## Escherichia coli ydcL, Uncharacterized lipoprotein YdcL

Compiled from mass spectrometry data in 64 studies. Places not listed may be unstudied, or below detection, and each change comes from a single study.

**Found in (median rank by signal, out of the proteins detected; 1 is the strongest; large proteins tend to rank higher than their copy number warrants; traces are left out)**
• biofilm	no. 300 of 2100 (2 studies, 250 to 350)
• cultured cells (Escherichia coli with Escherichia phage hildybeyeler)	no. 570 of 2400 (1 study)
• cultured cells (Escherichia coli with Piromyces finnis)	no. 500 of 1600 (1 study)
• cultured cells	no. 650 of 1800 (53 studies, middle half 450 to 830)
• adhered cells	no. 600 of 1000 (1 study)
• cultured cells (Escherichia coli with Escherichia virus T7)	no. 1600 of 2700 (1 study)

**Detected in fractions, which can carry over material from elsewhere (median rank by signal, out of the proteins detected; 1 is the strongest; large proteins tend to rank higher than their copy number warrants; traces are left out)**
• cultured cells, membrane vesicles, gradient fraction 8	no. 47 of 2000 (1 study)
• cultured cells, membrane vesicles	no. 42 of 1500 (1 study)
• cultured cells, membrane vesicles, gradient fraction 10	no. 38 of 1100 (1 study)
• cultured cells, membrane vesicles, gradient fraction 11	no. 74 of 1900 (1 study)
• cultured cells, membranes	no. 85 of 1600 (2 studies, 10 to 160)
• cultured cells, membrane vesicles, gradient fraction 7	no. 95 of 2000 (1 study)
• cultured cells, membrane vesicles, gradient fraction 6	no. 150 of 2000 (1 study)
• cultured cells, Tris/Triton X-100-soluble fraction	no. 120 of 820 (1 study)
• cultured cells, extracellular vesicles	no. 120 of 660 (2 studies, 110 to 120)
• cultured cells, membrane vesicles, gradient fraction 5	no. 240 of 2000 (1 study)
• cultured cells, 30S ribosomal particles	no. 200 of 1000 (1 study)
• cultured cells, 50S ribosomal particles	no. 190 of 860 (1 study)
• cultured cells, insoluble fraction	no. 310 of 2000 (2 studies, 260 to 360)
• cultured cells, 20S particles	no. 260 of 1100 (1 study)
• cultured cells, 40S particles	no. 250 of 1000 (1 study)
• cultured cells, membrane vesicles, gradient fraction 4	no. 390 of 2000 (1 study)
• cultured cells, protein aggregates	no. 460 of 2400 (1 study)

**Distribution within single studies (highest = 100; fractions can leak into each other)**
• fractions of cultured cells: membrane vesicles 100, membrane vesicles, gradient fraction 10 94, membrane vesicles, gradient fraction 8 93, membrane vesicles, gradient fraction 11 67, down to membrane vesicles, gradient fraction 2 12
• fractions of cultured cells: Tris/Triton X-100-soluble fraction 100, Tris/SDS-soluble fraction 20

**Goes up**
• editing-deficient IleRS vs wild-type IleRS, both with clpB deletion and norvaline added, in Escherichia coli K-12 cells: 1.9-fold (n=4)
• rpoB H526Y mutant vs wild type, in Escherichia coli MG1655 cultures grown to mid-log phase: 1.9-fold (n=3)
• early stationary phase vs exponential phase, in Escherichia coli K-12 DH5α cells grown in M9LB medium: 1.3-fold (n=3)
• nitroxoline-resistant mutant M1 vs wild type, in Escherichia coli ATCC 25922 grown to early stationary phase in Mueller-Hinton broth: 1.5-fold (n=4)
• nitroxoline-resistant mutant M10 vs wild type, in Escherichia coli ATCC 25922 grown to early stationary phase in Mueller-Hinton broth: 1.6-fold (n=4)
• tolC ybjP double deletion vs wild type, stationary phase, in Escherichia coli BW25113 cells grown in Mueller Hinton broth, stationary phase: 1.7-fold (n=3)

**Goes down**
• nanopillar surface NW-850-5 vs smooth titanium control surface, in Escherichia coli K12 cells recovered from titanium discs after 24 h: 1.7-fold (n=3)
• aerobic vs anaerobic growth, wild type, in Escherichia coli K-12 MG1655 cells grown in MOPS glucose minimal medium: 1.7-fold (n=3)
• 90 min outgrowth vs stationary phase (0 min), in Escherichia coli K-12 cells growing in LB: 5.4-fold (n=2)
• relA spoT double mutant vs wild type, in Escherichia coli MG1655 cultures grown to mid-log phase: 1.7-fold (n=3)
• hfq deletion vs wild type, in Escherichia coli K-12 MG1655 cells grown in Gutnick minimal medium and nitrogen-starved for 24 h: 3.7-fold (n=3)
• lon E240K suppressor vs rnpA49 parent, both at 30 C, in Escherichia coli K-12 MG1655 cultures: 1.4-fold (n=2)
• lon E240K suppressor vs rnpA49 parent, both at 40 C, in Escherichia coli K-12 MG1655 cultures: 1.5-fold (n=2)
• evolved K4Me2 vs K4e parental strain, during mevalonate production, in engineered formatotrophic Escherichia coli K4 strains carrying the mevalonate pathway plasmid: 1.5-fold (n=4)
• glucose plus casamino acids vs glucose only, wild type, in Escherichia coli BW25113 cells grown in M9 minimal medium: 2.1-fold (n=3)
• glucose plus casamino acids vs glucose only, strain LY177, in Escherichia coli cells grown in M9 minimal medium: 2.8-fold (n=3)

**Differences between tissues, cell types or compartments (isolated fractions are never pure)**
• Tris/Triton X-100-soluble fraction vs Tris-soluble fraction, in Escherichia coli K-12 MG1655 cells grown in LB to early stationary phase: quantified only in Triton-soluble (n=3)
• Tris/SDS-soluble fraction vs Tris-soluble fraction, in Escherichia coli K-12 MG1655 cells grown in LB to early stationary phase: quantified only in SDS-soluble (n=3)